SM 18:1;O2/24:1

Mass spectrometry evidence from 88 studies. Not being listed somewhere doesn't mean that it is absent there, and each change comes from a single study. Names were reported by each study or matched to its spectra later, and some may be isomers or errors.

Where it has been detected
  blood plasma (Homo sapiens) | 11 studies
  liver (Mus musculus) | 9 studies
  blood plasma (Mus musculus) | 7 studies
  blood serum (Homo sapiens) | 5 studies
  blood serum (Mus musculus) | 5 studies
  feces (Homo sapiens) | 3 studies
  brain (Mus musculus) | 3 studies
  HEK293 cells (Homo sapiens) | 2 studies
  iPSC-derived microglia (Homo sapiens) | 2 studies
  heart (Mus musculus) | 2 studies
  skeletal muscle (Mus musculus) | 2 studies
  cecal contents (Mus musculus) | 2 studies
  bone marrow-derived macrophages (Mus musculus) | 2 studies
  spinal cord (Mus musculus) | 2 studies
  cerebrum (Mus musculus) | 2 studies
  right ventricle (Ovis aries) | 2 studies
  skeletal muscle (Danio rerio) | 1 study
  whole body (Haemonchus contortus) | 1 study
  MDA-MB-468 cells (Homo sapiens) | 1 study
  subcutaneous adipose tissue (Homo sapiens) | 1 study
  visceral adipose tissue (Homo sapiens) | 1 study
  SKOV3IP1 cells (Homo sapiens) | 1 study
  dried blood spots (Homo sapiens) | 1 study
  liver (Homo sapiens) | 1 study
  urine (Homo sapiens) | 1 study
  dedifferentiated liposarcoma cells (Homo sapiens) | 1 study
  dermal fibroblasts (Homo sapiens) | 1 study
  melanoma xenograft tumor (Homo sapiens with Mus musculus) | 1 study
  esophagus (Homo sapiens) | 1 study
  Jurkat cells (Homo sapiens) | 1 study
  activated T cell blasts (Homo sapiens) | 1 study
  bone (Homo sapiens) | 1 study
  brain organoids (Homo sapiens) | 1 study
  superior frontal white matter (Homo sapiens) | 1 study
  superior parietal white matter (Homo sapiens) | 1 study
  HCT116 spheroids (Homo sapiens) | 1 study
  HT-29 spheroids (Homo sapiens) | 1 study
  U2OS cells (Homo sapiens) | 1 study
  MCF-7 cells (Homo sapiens) | 1 study
  T-47D cells (Homo sapiens) | 1 study
  A549 cells (Homo sapiens) | 1 study
  T3M4 cells (Homo sapiens) | 1 study
  temporal cortex (Brodmann area 38) (Homo sapiens) | 1 study
  dorsolateral prefrontal cortex (Homo sapiens) | 1 study
  HT-1080 cells (Homo sapiens) | 1 study
  microglia (Homo sapiens) | 1 study
  C2C12 cells (Mus musculus) | 1 study
  adrenal gland (Mus musculus) | 1 study
  brown adipose tissue (Mus musculus) | 1 study
  ear skin (Mus musculus) | 1 study
  eye (Mus musculus) | 1 study
  feces (Mus musculus) | 1 study
  kidney (Mus musculus) | 1 study
  small intestine (Mus musculus) | 1 study
  testis (Mus musculus) | 1 study
  white adipose tissue (Mus musculus) | 1 study
  epididymal adipose tissue (Mus musculus) | 1 study
  cerebral cortex (Mus musculus) | 1 study
  RAW264.7 cells (Mus musculus) | 1 study
  liver tumor (Mus musculus) | 1 study
  cortical neurons (Mus musculus) | 1 study
  blood serum (Mus musculus with Toxoplasma gondii) | 1 study
  lung (Mus musculus) | 1 study
  lung (Mus musculus with Mycobacterium tuberculosis) | 1 study
  inguinal adipose tissue (Mus musculus) | 1 study
  perigonadal adipose tissue (Mus musculus) | 1 study
  heart ventricle (Mus musculus) | 1 study
  mPDAC1 cells (Mus musculus) | 1 study
  pancreatic cancer cells (Mus musculus) | 1 study
  CD4+ T cells (Mus musculus) | 1 study
  portal vein plasma (Mus musculus) | 1 study
  microglia (Mus musculus) | 1 study
  cortex (Mus musculus) | 1 study
  spleen (Myotis lucifugus) | 1 study
  spleen (Myotis lucifugus with Pseudogymnoascus destructans) | 1 study
  feces (microbial community with Homo sapiens) | 1 study

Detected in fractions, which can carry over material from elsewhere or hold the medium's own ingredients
  corpus luteum, lipid droplets (Bos taurus) | 1 study
  culture medium (Homo sapiens) | 1 study
  skeletal muscle, mitochondria (Homo sapiens) | 1 study
  SH-SY5Y cells, endolysosomes (Homo sapiens) | 1 study
  U2OS cells, mitochondria (Homo sapiens) | 1 study
  U2OS cells, SMA-solubilized mitochondrial membranes (Homo sapiens) | 1 study
  frontal cortex, extracellular vesicles (Homo sapiens) | 1 study
  RAW264.7 cells, dense microsomes (Mus musculus) | 1 study
  RAW264.7 cells, mitochondria (Mus musculus) | 1 study
  RAW264.7 cells, nucleus (Mus musculus) | 1 study
  RAW264.7 cells, plasma membrane (Mus musculus) | 1 study
  heart, mitochondria (Mus musculus) | 1 study
  kidney cortex, mitochondria (Rattus norvegicus) | 1 study

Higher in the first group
  human A549 lung cancer cells with doxycycline-inducible NRF2 shRNA and rescue construct | doxycycline vs no doxycycline, luciferase construct | 1.5-fold (n=4)
  adipose tissue of wild-caught male Mozambique tilapia from Loskop Dam | pansteatitis vs healthy, in males | 5.3-fold (n=9)
  cecal contents of C57BL/6J mice | metronidazole vs placebo, both on high-fat diet | 6.4-fold (n=4)
  cecal contents of C57BL/6J mice | vancomycin vs placebo, both on high-fat diet | 11-fold (n=4)
  human feces | colorectal cancer vs healthy controls | 5.8-fold (n=30)
  ventricles of 26-week-old female mice | dilated cardiomyopathy vs non-transgenic, both on standard chow | 1.6-fold (n=8)
  ventricles of 26-week-old male mice | dilated cardiomyopathy vs non-transgenic, both on standard chow | 1.9-fold (n=7)

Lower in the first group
  human A549 lung cancer cells with doxycycline-inducible NRF2 shRNA and rescue construct | NRF2 Neh4,5 mutant vs luciferase construct, both with doxycycline | 1.5-fold (n=4)
  plasma of 36-week-old non-obese diabetic (NOD) mice | diabetic (type 1 diabetes) vs non-diabetic | 2.9-fold (n=30)
  plasma of mice bearing A375 human melanoma xenografts | long-chain triglyceride ketogenic diet vs control diet | 1.6-fold (n=11)
  blood plasma of 26-week-old female mice | alkylglycerol diet vs standard chow, in dilated cardiomyopathy | 2.2-fold (n=7)
  blood plasma of 26-week-old female mice | alkylglycerol diet vs standard chow, in non-transgenic mice | 2.5-fold (n=11)
  blood plasma of adult male FVB/NJ mice | streptozotocin-induced diabetes (16 weeks) vs non-diabetic vehicle | 1.9-fold (n=6)
  bone marrow-derived macrophages from male C57BL/6J mice | TLR4 ligand (48 h) vs no ligand, both preloaded with acetylated LDL | 1.8-fold (n=4)
  brain of Plp1-iCKO-Myrf mice | Cre-positive (Myrf loss) vs Cre-negative, 12 weeks after tamoxifen | 1.8-fold (n=5)
  brain of Plp1-iCKO-Myrf mice | Cre-positive (Myrf loss) vs Cre-negative, 18 weeks after tamoxifen | 2-fold (n=6)
  in vitro differentiated CD4+ T cells from wild-type C57BL/6 mice | Th17 conditions vs no added cytokines, wild type | 2-fold (n=3)
  cecal contents of 129S6/SvEvTac mice | high-fat diet (placebo water) vs chow diet | 42-fold (n=4)
  cecal contents of C57BL/6J mice | high-fat diet (placebo water) vs chow diet | 5.2-fold (n=3)
  human iPSC-derived microglia-like cells (iMG) | GBA1 E326K variant vs wild type | 2.3-fold (n=3)
  spinal cord of Plp1-iCKO-Myrf mice | Cre-positive (Myrf loss) vs Cre-negative, 12 weeks after tamoxifen | 2-fold (n=5)
  spinal cord of Plp1-iCKO-Myrf mice | Cre-positive (Myrf loss) vs Cre-negative, 18 weeks after tamoxifen | 2.2-fold (n=8)
  spinal cord of Plp1-iCKO-Myrf mice | Cre-positive (Myrf loss) vs Cre-negative, 24 weeks after tamoxifen | 1.6-fold (n=3)
  postmortem superior frontal white matter of human brain | FTD with GRN mutation vs controls | 2.1-fold (n=6)